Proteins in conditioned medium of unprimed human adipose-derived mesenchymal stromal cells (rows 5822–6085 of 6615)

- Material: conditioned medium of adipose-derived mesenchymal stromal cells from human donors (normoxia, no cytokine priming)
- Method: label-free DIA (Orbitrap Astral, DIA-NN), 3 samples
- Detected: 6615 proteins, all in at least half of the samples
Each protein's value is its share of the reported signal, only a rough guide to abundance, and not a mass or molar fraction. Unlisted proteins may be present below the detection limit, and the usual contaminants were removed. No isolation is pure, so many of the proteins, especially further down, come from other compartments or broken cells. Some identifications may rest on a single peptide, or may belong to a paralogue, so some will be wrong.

5822. DPH2 – 2-(3-amino-3-carboxypropyl)histidine synthase subunit 2  0.29 ppm, detected in 2 of 3
5823. CPED1 – Cadherin-like and PC-esterase domain-containing protein 1  0.29 ppm, detected in 2 of 3
5824. GGCX – Vitamin K-dependent gamma-carboxylase  0.29 ppm, detected in 2 of 3, usual location: endoplasmic reticulum
5825. ACAD10 – Acyl-CoA dehydrogenase family member 10  0.29 ppm, detected in 2 of 3
5826. NELFE – Negative elongation factor E  0.29 ppm, usual location: nucleus and chromosome
5827. LIMK1 – LIM domain kinase 1  0.29 ppm, detected in 2 of 3, usual location: cytoplasm and nucleus
5828. HDAC3 – Histone deacetylase 3  0.29 ppm, detected in 2 of 3, usual location: nucleus and chromosome
5829. FBP1 – Fructose-1,6-bisphosphatase 1  0.29 ppm
5830. NDC80 – Kinetochore protein NDC80 homolog  0.29 ppm, detected in 2 of 3, usual location: nucleus and chromosome
5831. CLCF1 – Cardiotrophin-like cytokine factor 1  0.29 ppm, detected in 2 of 3, usual location: secreted
5832. MRPL28 – Large ribosomal subunit protein bL28m  0.29 ppm, detected in 2 of 3, usual location: mitochondrion
5833. BRD2 – Bromodomain-containing protein 2  0.29 ppm, detected in 2 of 3, usual location: nucleus and chromosome
5834. TTC28 – Tetratricopeptide repeat protein 28  0.28 ppm, detected in 2 of 3, usual location: cytoplasm and cytoskeleton
5835. PNKP – Bifunctional polynucleotide phosphatase/kinase  0.28 ppm, detected in 2 of 3, usual location: nucleus and chromosome
5836. ABCC5 – ATP-binding cassette sub-family C member 5  0.28 ppm, detected in 2 of 3, usual location: basolateral cell membrane and Golgi
5837. GPD1L – Glycerol-3-phosphate dehydrogenase 1-like protein  0.28 ppm, usual location: cytoplasm
5838. CTF1 – Cardiotrophin-1  0.28 ppm, detected in 2 of 3, usual location: secreted
5839. OAS2 – 2'-5'-oligoadenylate synthase 2  0.28 ppm, detected in 2 of 3, usual location: cytoplasm and perinuclear region
5840. SPRYD3 – SPRY domain-containing protein 3  0.28 ppm, detected in 2 of 3
5841. MT-CO3 – Cytochrome c oxidase subunit 3  0.28 ppm, detected in 2 of 3, usual location: mitochondrion
5842. ZC2HC1A – Zinc finger C2HC domain-containing protein 1A  0.28 ppm
5843. BBS7 – BBSome complex member BBS7  0.28 ppm, detected in 2 of 3, usual location: cell projection and cilium membrane
5844. WRAP53 – Telomerase Cajal body protein 1  0.28 ppm, usual location: nucleus and cajal body
5845. STRADA – STE20-related kinase adapter protein alpha  0.28 ppm, detected in 2 of 3, usual location: nucleus and cytoplasm
5846. H2BC20P/H2BC19P – Putative histone H2B type 2-C  0.28 ppm, detected in 2 of 3, usual location: nucleus and chromosome
5847. ROR1 – Inactive tyrosine-protein kinase transmembrane receptor ROR1  0.28 ppm, usual location: membrane and cell projection
5848. CNOT11 – CCR4-NOT transcription complex subunit 11  0.28 ppm, detected in 2 of 3, usual location: cytoplasm and nucleus
5849. ORC2 – Origin recognition complex subunit 2  0.28 ppm, detected in 2 of 3, usual location: nucleus
5850. NCK2 – Cytoplasmic protein NCK2  0.28 ppm, detected in 2 of 3, usual location: cytoplasm and endoplasmic reticulum
5851. LRIG2 – Leucine-rich repeats and immunoglobulin-like domains protein 2  0.27 ppm, detected in 2 of 3, usual location: cell membrane and cytoplasm
5852. ABCA1 – Phospholipid-transporting ATPase ABCA1  0.27 ppm, detected in 2 of 3, usual location: cell membrane and endosome
5853. BORCS6 – BLOC-1-related complex subunit 6  0.27 ppm, detected in 2 of 3, usual location: lysosome
5854. HIGD1A – HIG1 domain family member 1A, mitochondrial  0.27 ppm, detected in 2 of 3, usual location: mitochondrion
5855. ABCB8 – Mitochondrial potassium channel ATP-binding subunit  0.27 ppm, detected in 2 of 3, usual location: mitochondrion
5856. AKAP17A – A-kinase anchor protein 17A  0.27 ppm, detected in 2 of 3, usual location: nucleus
5857. NLRX1 – NLR family member X1  0.27 ppm, usual location: mitochondrion
5858. PPOX – Protoporphyrinogen oxidase  0.27 ppm, detected in 2 of 3, usual location: mitochondrion
5859. KTI12 – Protein KTI12 homolog  0.27 ppm, detected in 2 of 3
5860. RBSN – Rabenosyn-5  0.27 ppm, detected in 2 of 3, usual location: cell membrane and early endosome membrane
5861. MFF – Mitochondrial fission factor  0.27 ppm, detected in 2 of 3, usual location: mitochondrion and peroxisome
5862. MRPL40 – Large ribosomal subunit protein mL40  0.27 ppm, detected in 2 of 3, usual location: mitochondrion
5863. G6PC3 – Glucose-6-phosphatase 3  0.27 ppm, detected in 2 of 3, usual location: endoplasmic reticulum
5864. TIMM23 – Mitochondrial import inner membrane translocase subunit Tim23  0.27 ppm, detected in 2 of 3, usual location: mitochondrion
5865. CGREF1 – Cell growth regulator with EF hand domain protein 1  0.27 ppm, usual location: secreted
5866. TMUB1 – Transmembrane and ubiquitin-like domain-containing protein 1  0.27 ppm, detected in 2 of 3, usual location: membrane and postsynaptic cell membrane
5867. MIER1 – Mesoderm induction early response protein 1  0.27 ppm, detected in 2 of 3, usual location: nucleus and cytoplasm
5868. BCL7C – B-cell CLL/lymphoma 7 protein family member C  0.27 ppm, detected in 2 of 3
5869. UCK2 – Uridine-cytidine kinase 2  0.27 ppm
5870. PBX3 – Pre-B-cell leukemia transcription factor 3  0.26 ppm, detected in 2 of 3, usual location: nucleus
5871. LRRC14 – Leucine-rich repeat-containing protein 14  0.26 ppm, detected in 2 of 3, usual location: cytoplasm
5872. WDR35 – WD repeat-containing protein 35  0.26 ppm, detected in 2 of 3, usual location: cytoplasm and cytoskeleton
5873. GNA12 – Guanine nucleotide-binding protein subunit alpha-12  0.26 ppm, detected in 2 of 3, usual location: cell membrane and lateral cell membrane
5874. SESN2 – Sestrin-2  0.26 ppm, detected in 2 of 3, usual location: cytoplasm
5875. CHMP6 – Charged multivesicular body protein 6  0.26 ppm, detected in 2 of 3, usual location: endomembrane system and endosome membrane
5876. TMEM192 – Transmembrane protein 192  0.26 ppm, usual location: lysosome and late endosome
5877. KLHL42 – Kelch-like protein 42  0.26 ppm, detected in 2 of 3, usual location: cytoplasm and cytoskeleton
5878. NUDT15 – Nucleotide triphosphate diphosphatase NUDT15  0.26 ppm, detected in 2 of 3
5879. FPGT – Fucose-1-phosphate guanylyltransferase  0.26 ppm, usual location: cytoplasm
5880. STBD1 – Starch-binding domain-containing protein 1  0.26 ppm, detected in 2 of 3, usual location: preautophagosomal structure membrane and endoplasmic reticulum
5881. MRPL32 – Large ribosomal subunit protein bL32m  0.26 ppm, detected in 2 of 3, usual location: mitochondrion
5882. ZNRF2 – E3 ubiquitin-protein ligase ZNRF2  0.26 ppm, detected in 2 of 3, usual location: endosome membrane and lysosome
5883. TRMT1L – tRNA (guanine(27)-N(2))-dimethyltransferase  0.26 ppm, detected in 2 of 3, usual location: nucleus and nucleolus
5884. EDA2R – Tumor necrosis factor receptor superfamily member 27  0.26 ppm, usual location: membrane
5885. SFT2D2 – Vesicle transport protein SFT2B  0.25 ppm, detected in 2 of 3, usual location: membrane
5886. C1orf198 – Uncharacterized protein C1orf198  0.25 ppm, usual location: cytoplasm
5887. BRAF – Serine/threonine-protein kinase B-raf  0.25 ppm, detected in 2 of 3, usual location: nucleus and cytoplasm
5888. CIC – Protein capicua homolog  0.25 ppm, detected in 2 of 3, usual location: nucleus
5889. INTS15 – Integrator complex subunit 15  0.25 ppm, detected in 2 of 3, usual location: nucleus and chromosome
5890. STX10 – Syntaxin-10  0.25 ppm, detected in 2 of 3, usual location: Golgi
5891. ORMDL2 – ORM1-like protein 2  0.25 ppm, detected in 2 of 3, usual location: endoplasmic reticulum
5892. DYRK1A – Dual specificity tyrosine-phosphorylation-regulated kinase 1A  0.25 ppm, detected in 2 of 3, usual location: nucleus
5893. ABLIM3 – Actin-binding LIM protein 3  0.25 ppm, detected in 2 of 3, usual location: cytoplasm
5894. SCAF1 – Splicing factor, arginine/serine-rich 19  0.25 ppm, detected in 2 of 3, usual location: nucleus
5895. PRORP – Mitochondrial ribonuclease P catalytic subunit  0.25 ppm, detected in 2 of 3, usual location: mitochondrion
5896. CHCHD6 – MICOS complex subunit MIC25  0.25 ppm, detected in 2 of 3, usual location: mitochondrion
5897. CLCC1 – Chloride channel CLIC-like protein 1  0.25 ppm, detected in 2 of 3, usual location: endoplasmic reticulum
5898. MRPS26 – Small ribosomal subunit protein mS26  0.25 ppm, detected in 2 of 3, usual location: mitochondrion
5899. NDUFAF1 – Complex I intermediate-associated protein 30, mitochondrial  0.25 ppm, detected in 2 of 3, usual location: mitochondrion
5900. CEBPB – CCAAT/enhancer-binding protein beta  0.25 ppm, usual location: nucleus and cytoplasm
5901. SLC2A13 – Proton myo-inositol cotransporter  0.24 ppm, usual location: cell membrane
5902. TMEM65 – Transmembrane protein 65  0.24 ppm, detected in 2 of 3, usual location: cell membrane and mitochondrion
5903. PPP4R3B – Serine/threonine-protein phosphatase 4 regulatory subunit 3B  0.24 ppm, usual location: cytoplasm and cytoskeleton
5904. LRCH2 – Leucine-rich repeat and calponin homology domain-containing protein 2  0.24 ppm, detected in 2 of 3
5905. MTA3 – Metastasis-associated protein MTA3  0.24 ppm, detected in 2 of 3, usual location: nucleus and cytoplasm
5906. NELFA – Negative elongation factor A  0.24 ppm, usual location: nucleus
5907. MARK3 – MAP/microtubule affinity-regulating kinase 3  0.24 ppm, usual location: cell membrane and cell projection
5908. COCH – Cochlin  0.24 ppm, detected in 2 of 3, usual location: secreted and extracellular space
5909. POMK – Protein O-mannose kinase  0.24 ppm, detected in 2 of 3, usual location: endoplasmic reticulum
5910. FARS2 – Phenylalanine--tRNA ligase, mitochondrial  0.24 ppm, usual location: mitochondrion
5911. SEPTIN5 – Septin-5  0.24 ppm, detected in 2 of 3, usual location: cytoplasm and cytoskeleton
5912. Q6ZSR9 – Uncharacterized protein FLJ45252  0.24 ppm
5913. DGKQ – Diacylglycerol kinase theta  0.24 ppm, detected in 2 of 3, usual location: cytoplasm and cytosol
5914. DEGS1 – Sphingolipid delta(4)-desaturase DES1  0.24 ppm, detected in 2 of 3, usual location: mitochondrion and endoplasmic reticulum
5915. POLR3E – DNA-directed RNA polymerase III subunit RPC5  0.24 ppm, detected in 2 of 3, usual location: nucleus
5916. TEAD3 – Transcriptional enhancer factor TEF-5  0.24 ppm, detected in 2 of 3, usual location: nucleus
5917. PDZD8 – PDZ domain-containing protein 8  0.24 ppm, usual location: endoplasmic reticulum
5918. MRPS14 – Small ribosomal subunit protein uS14m  0.24 ppm, usual location: mitochondrion
5919. RAF1 – RAF proto-oncogene serine/threonine-protein kinase  0.24 ppm, detected in 2 of 3, usual location: cytoplasm and cell membrane
5920. GCFC2 – Intron Large complex component GCFC2  0.24 ppm, detected in 2 of 3, usual location: nucleus and nucleoplasm
5921. THNSL1 – Threonine synthase-like 1  0.24 ppm, detected in 2 of 3
5922. PARS2 – Probable proline--tRNA ligase, mitochondrial  0.24 ppm, detected in 2 of 3, usual location: mitochondrion
5923. ARHGAP12 – Rho GTPase-activating protein 12  0.23 ppm, detected in 2 of 3
5924. BTN3A3 – Butyrophilin subfamily 3 member A3  0.23 ppm, detected in 2 of 3, usual location: cell membrane
5925. AHCTF1 – Protein ELYS  0.23 ppm, detected in 2 of 3, usual location: cytoplasm and nucleus
5926. ERBB2 – Receptor tyrosine-protein kinase erbB-2  0.23 ppm, detected in 2 of 3, usual location: cell membrane and cell projection
5927. STARD13 – StAR-related lipid transfer protein 13  0.23 ppm, usual location: cytoplasm and membrane
5928. MT1L – Metallothionein-1L  0.23 ppm
5929. PPP2R1B – Serine/threonine-protein phosphatase 2A 65 kDa regulatory subunit A beta isoform  0.23 ppm, detected in 2 of 3
5930. RAET1G – UL-16 binding protein 5  0.23 ppm, detected in 2 of 3, usual location: cell membrane and endoplasmic reticulum
5931. HEMK2 – Methyltransferase HEMK2  0.23 ppm, usual location: nucleus
5932. HMCN2 – Hemicentin-2  0.23 ppm, detected in 2 of 3, usual location: secreted and extracellular space
5933. AGAP1 – Arf-GAP with GTPase, ANK repeat and PH domain-containing protein 1  0.23 ppm, detected in 2 of 3, usual location: cytoplasm
5934. CTSV – Cathepsin L2  0.23 ppm, usual location: lysosome
5935. HSCB – Iron-sulfur cluster co-chaperone protein HscB  0.23 ppm, detected in 2 of 3, usual location: cytoplasm and mitochondrion
5936. HSPA4L – Heat shock 70 kDa protein 4L  0.23 ppm, detected in 2 of 3, usual location: cytoplasm and nucleus
5937. SIRT3 – NAD-dependent protein deacetylase sirtuin-3, mitochondrial  0.23 ppm, detected in 2 of 3, usual location: mitochondrion
5938. PACS2 – Phosphofurin acidic cluster sorting protein 2  0.23 ppm, detected in 2 of 3, usual location: endoplasmic reticulum and mitochondrion
5939. ATP6V1G2 – V-type proton ATPase subunit G 2  0.23 ppm, detected in 2 of 3, usual location: melanosome and cytoplasmic vesicle
5940. RHBDD2 – Rhomboid domain-containing protein 2  0.23 ppm, detected in 2 of 3, usual location: Golgi
5941. FAM171A1 – Protein FAM171A1  0.23 ppm, detected in 2 of 3, usual location: cell membrane
5942. MSMO1 – Methylsterol monooxygenase 1  0.23 ppm, detected in 2 of 3, usual location: endoplasmic reticulum
5943. ANKHD1 – Ankyrin repeat and KH domain-containing protein 1  0.23 ppm, usual location: cytoplasm
5944. RABL3 – Rab-like protein 3  0.23 ppm
5945. C1orf122 – Uncharacterized protein C1orf122  0.23 ppm
5946. AARS2 – Alanine--tRNA ligase, mitochondrial  0.23 ppm, usual location: mitochondrion
5947. MACO1 – Macoilin  0.23 ppm, detected in 2 of 3, usual location: nucleus and cell projection
5948. ZFP91 – E3 ubiquitin-protein ligase ZFP91  0.23 ppm, detected in 2 of 3, usual location: nucleus
5949. AP5Z1 – AP-5 complex subunit zeta-1  0.23 ppm, usual location: cytoplasm and nucleus
5950. MKLN1 – Muskelin  0.23 ppm, detected in 2 of 3, usual location: cytoplasm and cytosol
5951. TMEM168 – Transmembrane protein 168  0.22 ppm, detected in 2 of 3, usual location: nucleus
5952. UBE2T – Ubiquitin-conjugating enzyme E2 T  0.22 ppm, detected in 2 of 3, usual location: nucleus
5953. ORC3 – Origin recognition complex subunit 3  0.22 ppm, detected in 2 of 3, usual location: nucleus and chromosome
5954. POLR3F – DNA-directed RNA polymerase III subunit RPC6  0.22 ppm, detected in 2 of 3, usual location: nucleus
5955. CDIN1 – CDAN1-interacting nuclease 1  0.22 ppm, detected in 2 of 3, usual location: nucleus and cytoplasm
5956. MT-ND5 – NADH-ubiquinone oxidoreductase chain 5  0.22 ppm, detected in 2 of 3, usual location: mitochondrion
5957. EPHA8 – Ephrin type-A receptor 8  0.22 ppm, detected in 2 of 3, usual location: cell membrane and cell projection
5958. PRSS35 – Inactive serine protease 35  0.22 ppm, usual location: secreted
5959. HOXC8 – Homeobox protein Hox-C8  0.22 ppm, detected in 2 of 3, usual location: nucleus
5960. RIT1 – GTP-binding protein Rit1  0.22 ppm, detected in 2 of 3, usual location: cell membrane
5961. C2CD2L – Phospholipid transfer protein C2CD2L  0.22 ppm, detected in 2 of 3, usual location: endoplasmic reticulum and cell membrane
5962. TBCEL – Tubulin-specific chaperone cofactor E-like protein  0.22 ppm, detected in 2 of 3, usual location: cytoplasm and cytoskeleton
5963. PCSK7 – Proprotein convertase subtilisin/kexin type 7  0.22 ppm, detected in 2 of 3, usual location: Golgi
5964. ZCCHC3 – Zinc finger CCHC domain-containing protein 3  0.22 ppm, detected in 2 of 3, usual location: cytoplasm
5965. KIF1C – Kinesin-like protein KIF1C  0.22 ppm, detected in 2 of 3, usual location: cytoplasm and cytoskeleton
5966. SCYL3 – Protein-associating with the carboxyl-terminal domain of ezrin  0.22 ppm, detected in 2 of 3, usual location: cytoplasm and Golgi
5967. PEAR1 – Platelet endothelial aggregation receptor 1  0.21 ppm, usual location: cell membrane and cell projection
5968. NR2C2AP – Nuclear receptor 2C2-associated protein  0.21 ppm, detected in 2 of 3, usual location: nucleus
5969. TCEAL4 – Transcription elongation factor A protein-like 4  0.21 ppm, usual location: nucleus
5970. MED22 – Mediator of RNA polymerase II transcription subunit 22  0.21 ppm, detected in 2 of 3, usual location: nucleus
5971. DDHD2 – Triacylglycerol hydrolase DDHD2  0.21 ppm, detected in 2 of 3, usual location: cytoplasm and cytosol
5972. SNX19 – Sorting nexin-19  0.21 ppm, detected in 2 of 3, usual location: early endosome membrane and cytoplasmic vesicle membrane
5973. MSH3 – DNA mismatch repair protein Msh3  0.21 ppm, detected in 2 of 3
5974. LMAN2L – VIP36-like protein  0.21 ppm, detected in 2 of 3, usual location: endoplasmic reticulum and Golgi
5975. ABCC3 – ATP-binding cassette sub-family C member 3  0.21 ppm, detected in 2 of 3, usual location: basolateral cell membrane and basal cell membrane
5976. AASS – Alpha-aminoadipic semialdehyde synthase, mitochondrial  0.21 ppm, detected in 2 of 3, usual location: mitochondrion
5977. PIP4P2 – Type 2 phosphatidylinositol 4,5-bisphosphate 4-phosphatase  0.21 ppm, usual location: late endosome membrane and lysosome
5978. NSMCE2 – E3 SUMO-protein ligase NSE2  0.21 ppm, detected in 2 of 3, usual location: nucleus and chromosome
5979. TMEM237 – Transmembrane protein 237  0.21 ppm, usual location: membrane and cell projection
5980. MANEA – Glycoprotein endo-alpha-1,2-mannosidase  0.21 ppm, detected in 2 of 3, usual location: Golgi
5981. RMC1 – Regulator of MON1-CCZ1 complex  0.21 ppm, detected in 2 of 3, usual location: lysosome and late endosome membrane
5982. AVP – Vasopressin-neurophysin 2-copeptin  0.21 ppm, detected in 2 of 3, usual location: secreted
5983. CENPB – Major centromere autoantigen B  0.21 ppm, detected in 2 of 3, usual location: nucleus and chromosome
5984. SLC38A7 – Sodium-coupled neutral amino acid transporter 7  0.21 ppm, usual location: lysosome and cell projection
5985. PTEN – Phosphatidylinositol 3,4,5-trisphosphate 3-phosphatase and dual-specificity protein phosphatase PTEN  0.21 ppm, detected in 2 of 3, usual location: cytoplasm and nucleus
5986. NSUN5 – 28S rRNA (cytosine-C(5))-methyltransferase  0.21 ppm, detected in 2 of 3, usual location: nucleus and nucleolus
5987. FCHO2 – F-BAR domain only protein 2  0.21 ppm, usual location: membrane and clathrin-coated pit
5988. EPB41 – Protein 4.1  0.21 ppm, detected in 2 of 3, usual location: cytoplasm and cytoskeleton
5989. GFRA2 – GDNF family receptor alpha-2  0.21 ppm, detected in 2 of 3, usual location: cell membrane
5990. SPATA20 – Spermatogenesis-associated protein 20  0.21 ppm, detected in 2 of 3, usual location: secreted
5991. VGF – Neurosecretory protein VGF  0.21 ppm, usual location: secreted and cytoplasmic vesicle
5992. TUSC1 – Tumor suppressor candidate gene 1 protein  0.21 ppm, detected in 2 of 3
5993. CIP2A – Protein CIP2A  0.21 ppm, detected in 2 of 3, usual location: cytoplasm and chromosome
5994. SNX24 – Sorting nexin-24  0.2 ppm, detected in 2 of 3, usual location: cytoplasmic vesicle membrane
5995. CRELD1 – Protein disulfide isomerase CRELD1  0.2 ppm, detected in 2 of 3, usual location: membrane
5996. CCNH – Cyclin-H  0.2 ppm, detected in 2 of 3, usual location: nucleus
5997. VWA8 – von Willebrand factor A domain-containing protein 8  0.2 ppm, detected in 2 of 3, usual location: mitochondrion and peroxisome
5998. WDR20 – WD repeat-containing protein 20  0.2 ppm, detected in 2 of 3, usual location: cytoplasm and nucleus
5999. PLXNA4 – Plexin-A4  0.2 ppm, detected in 2 of 3, usual location: cell membrane
6000. PRR14 – Proline-rich protein 14  0.2 ppm, detected in 2 of 3, usual location: chromosome and nucleus
6001. DHFR – Dihydrofolate reductase  0.2 ppm, detected in 2 of 3, usual location: mitochondrion and cytoplasm
6002. NDOR1 – NADPH-dependent diflavin oxidoreductase 1  0.2 ppm, detected in 2 of 3, usual location: cytoplasm and perinuclear region
6003. HPS3 – BLOC-2 complex member HPS3  0.2 ppm, detected in 2 of 3, usual location: cytoplasm and cytosol
6004. TDRD7 – Tudor domain-containing protein 7  0.2 ppm, detected in 2 of 3, usual location: cytoplasm
6005. LRP10 – Low-density lipoprotein receptor-related protein 10  0.2 ppm, usual location: membrane and coated pit
6006. LRP5 – Low-density lipoprotein receptor-related protein 5  0.2 ppm, detected in 2 of 3, usual location: membrane and endoplasmic reticulum
6007. MTFR1L – Mitochondrial fission regulator 1-like  0.2 ppm, detected in 2 of 3, usual location: mitochondrion
6008. TSC1 – Hamartin  0.2 ppm, usual location: lysosome and cytoplasm
6009. ZNFX1 – NFX1-type zinc finger-containing protein 1  0.2 ppm, detected in 2 of 3, usual location: mitochondrion and cytoplasm
6010. BCKDHA – 2-oxoisovalerate dehydrogenase subunit alpha, mitochondrial  0.2 ppm, detected in 2 of 3, usual location: mitochondrion
6011. CHCHD1 – Small ribosomal subunit protein mS37  0.2 ppm, detected in 2 of 3, usual location: mitochondrion and nucleus
6012. NKIRAS2 – NF-kappa-B inhibitor-interacting Ras-like protein 2  0.2 ppm, detected in 2 of 3, usual location: cytoplasm
6013. CHAD – Chondroadherin  0.2 ppm, usual location: secreted and extracellular space
6014. OCC1 – Overexpressed in colon carcinoma 1 protein  0.19 ppm
6015. TECPR2 – Tectonin beta-propeller repeat-containing protein 2  0.19 ppm, detected in 2 of 3
6016. TIMM22 – Mitochondrial import inner membrane translocase subunit Tim22  0.19 ppm, usual location: mitochondrion
6017. ELAVL2/ELAVL4 – ELAV-like protein 2  0.19 ppm, detected in 2 of 3
6018. RNASEH2A – Ribonuclease H2 subunit A  0.19 ppm, detected in 2 of 3, usual location: nucleus
6019. PNPLA8 – Calcium-independent phospholipase A2-gamma  0.19 ppm, detected in 2 of 3, usual location: endoplasmic reticulum and mitochondrion
6020. MAGED1 – Melanoma-associated antigen D1  0.19 ppm, detected in 2 of 3, usual location: cytoplasm and cell membrane
6021. ITFG2 – KICSTOR complex protein ITFG2  0.19 ppm, detected in 2 of 3, usual location: lysosome
6022. SENP8 – Sentrin-specific protease 8  0.19 ppm, detected in 2 of 3
6023. XIAP – E3 ubiquitin-protein ligase XIAP  0.19 ppm, detected in 2 of 3, usual location: cytoplasm and nucleus
6024. KCTD5 – BTB/POZ domain-containing protein KCTD5  0.19 ppm, detected in 2 of 3, usual location: cytoplasm and cytosol
6025. TGFBRAP1 – Transforming growth factor-beta receptor-associated protein 1  0.19 ppm, detected in 2 of 3, usual location: cytoplasm and early endosome
6026. SLC8A1 – Sodium/calcium exchanger 1  0.19 ppm, detected in 2 of 3, usual location: cell membrane
6027. WDR7 – WD repeat-containing protein 7  0.19 ppm
6028. NSL1 – Kinetochore-associated protein NSL1 homolog  0.19 ppm, detected in 2 of 3, usual location: nucleus and chromosome
6029. YIPF6 – Protein YIPF6  0.19 ppm, detected in 2 of 3, usual location: Golgi
6030. NFXL1 – NF-X1-type zinc finger protein NFXL1  0.19 ppm, detected in 2 of 3, usual location: membrane
6031. ABHD17B – Alpha/beta hydrolase domain-containing protein 17B  0.19 ppm, detected in 2 of 3, usual location: cell membrane and recycling endosome membrane
6032. ALKBH3 – Alpha-ketoglutarate-dependent dioxygenase alkB homolog 3  0.19 ppm, detected in 2 of 3, usual location: nucleus and cytoplasm
6033. GSDMD – Gasdermin-D  0.19 ppm, detected in 2 of 3, usual location: cytoplasm and cytosol
6034. FASTKD5 – FAST kinase domain-containing protein 5, mitochondrial  0.19 ppm, usual location: mitochondrion
6035. TRAF2 – TNF receptor-associated factor 2  0.19 ppm, detected in 2 of 3, usual location: cytoplasm
6036. PTHLH – Parathyroid hormone-related protein  0.19 ppm, detected in 2 of 3, usual location: secreted and cytoplasm
6037. PLEKHF1 – Pleckstrin homology domain-containing family F member 1  0.19 ppm, detected in 2 of 3, usual location: nucleus and cytoplasm
6038. MMAB – Corrinoid adenosyltransferase MMAB  0.19 ppm, usual location: mitochondrion
6039. POP7 – Ribonuclease P protein subunit p20  0.19 ppm, detected in 2 of 3, usual location: nucleus and nucleolus
6040. KLC4 – Kinesin light chain 4  0.19 ppm, usual location: cytoplasm and cytoskeleton
6041. TSPYL5 – Testis-specific Y-encoded-like protein 5  0.19 ppm, detected in 2 of 3
6042. NOM1 – Nucleolar MIF4G domain-containing protein 1  0.19 ppm, detected in 2 of 3, usual location: nucleus and nucleolus
6043. CHST6 – Carbohydrate sulfotransferase 6  0.19 ppm, usual location: Golgi
6044. DVL3 – Segment polarity protein dishevelled homolog DVL-3  0.19 ppm, detected in 2 of 3, usual location: cytoplasm
6045. CRNN – Cornulin  0.19 ppm, detected in 2 of 3, usual location: cytoplasm
6046. LAGE3 – EKC/KEOPS complex subunit LAGE3  0.19 ppm, usual location: cytoplasm and nucleus
6047. AFF4 – AF4/FMR2 family member 4  0.19 ppm, detected in 2 of 3, usual location: nucleus and chromosome
6048. DGAT1 – Diacylglycerol O-acyltransferase 1  0.18 ppm, detected in 2 of 3, usual location: endoplasmic reticulum
6049. LRCH4 – Leucine-rich repeat and calponin homology domain-containing protein 4  0.18 ppm, detected in 2 of 3, usual location: cell membrane
6050. BNIP3L – BCL2/adenovirus E1B 19 kDa protein-interacting protein 3-like  0.18 ppm, usual location: nucleus and endoplasmic reticulum
6051. SIRT6 – NAD-dependent protein deacylase sirtuin-6  0.18 ppm, detected in 2 of 3, usual location: nucleus and chromosome
6052. ABAT – 4-aminobutyrate aminotransferase, mitochondrial  0.18 ppm, detected in 2 of 3, usual location: mitochondrion
6053. SGMS1 – Phosphatidylcholine:ceramide cholinephosphotransferase 1  0.18 ppm, detected in 2 of 3, usual location: Golgi
6054. CLCN3 – H(+)/Cl(-) exchange transporter 3  0.18 ppm, detected in 2 of 3, usual location: early endosome membrane and late endosome membrane
6055. THAP12 – 52 kDa repressor of the inhibitor of the protein kinase  0.18 ppm, detected in 2 of 3
6056. TEX2 – Testis-expressed protein 2  0.18 ppm, detected in 2 of 3, usual location: endoplasmic reticulum and nucleus
6057. CLN3 – Battenin  0.18 ppm, detected in 2 of 3, usual location: lysosome and late endosome
6058. ADCY3 – Adenylate cyclase type 3  0.18 ppm, detected in 2 of 3, usual location: cell membrane and cytoplasm
6059. MICU1 – Calcium uptake protein 1, mitochondrial  0.18 ppm, detected in 2 of 3, usual location: mitochondrion
6060. RALGAPB – Ral GTPase-activating protein subunit beta  0.18 ppm
6061. MDGA1 – MAM domain-containing glycosylphosphatidylinositol anchor protein 1  0.18 ppm, detected in 2 of 3, usual location: cell membrane
6062. GDPGP1 – GDP-D-glucose phosphorylase 1  0.18 ppm, detected in 2 of 3, usual location: cytoplasm
6063. PCDHGA6 – Protocadherin gamma-A6  0.18 ppm, detected in 2 of 3, usual location: cell membrane
6064. BMP2K – BMP-2-inducible protein kinase  0.18 ppm, detected in 2 of 3, usual location: nucleus
6065. METTL14 – N(6)-adenosine-methyltransferase non-catalytic subunit METTL14  0.18 ppm, detected in 2 of 3, usual location: nucleus
6066. FERRY3 – Ferry endosomal RAB5 effector complex subunit 3  0.18 ppm, detected in 2 of 3, usual location: cytoplasm and early endosome
6067. TXNDC16 – Thioredoxin domain-containing protein 16  0.18 ppm, usual location: secreted and endoplasmic reticulum
6068. TMCO3 – Transmembrane and coiled-coil domain-containing protein 3  0.18 ppm, detected in 2 of 3, usual location: membrane
6069. FBXW8 – F-box/WD repeat-containing protein 8  0.18 ppm, detected in 2 of 3, usual location: cytoplasm and perinuclear region
6070. MDC1 – Mediator of DNA damage checkpoint protein 1  0.18 ppm, detected in 2 of 3, usual location: nucleus and chromosome
6071. SNX7 – Sorting nexin-7  0.18 ppm, detected in 2 of 3, usual location: early endosome membrane
6072. FLCN – Folliculin  0.18 ppm, detected in 2 of 3, usual location: lysosome and cytoplasm
6073. PDSS2 – All trans-polyprenyl-diphosphate synthase PDSS2  0.18 ppm, detected in 2 of 3, usual location: mitochondrion
6074. MED1 – Mediator of RNA polymerase II transcription subunit 1  0.18 ppm, detected in 2 of 3, usual location: nucleus
6075. IRAK1 – Interleukin-1 receptor-associated kinase 1  0.18 ppm, detected in 2 of 3, usual location: cytoplasm and nucleus
6076. BPTF – Nucleosome-remodeling factor subunit BPTF  0.18 ppm, detected in 2 of 3, usual location: cytoplasm and nucleus
6077. RHOBTB3 – Rho-related BTB domain-containing protein 3  0.18 ppm, detected in 2 of 3, usual location: Golgi
6078. BLOC1S1 – Biogenesis of lysosome-related organelles complex 1 subunit 1  0.17 ppm, usual location: mitochondrion and cytoplasm
6079. RXYLT1 – Ribitol-5-phosphate xylosyltransferase 1  0.17 ppm, detected in 2 of 3, usual location: Golgi
6080. INPP4B – Inositol polyphosphate 4-phosphatase type II  0.17 ppm, detected in 2 of 3
6081. PPP2R3A – Serine/threonine-protein phosphatase 2A regulatory subunit B'' subunit alpha  0.17 ppm, detected in 2 of 3
6082. TIMM29 – Mitochondrial import inner membrane translocase subunit Tim29  0.17 ppm, detected in 2 of 3, usual location: mitochondrion
6083. COA4 – Cytochrome c oxidase assembly factor 4 homolog, mitochondrial  0.17 ppm, detected in 2 of 3, usual location: mitochondrion
6084. TMEM165 – Putative divalent cation/proton antiporter TMEM165  0.17 ppm, usual location: Golgi
6085. DTNBP1 – Dysbindin  0.17 ppm, detected in 2 of 3, usual location: cytoplasm and cytoplasmic vesicle membrane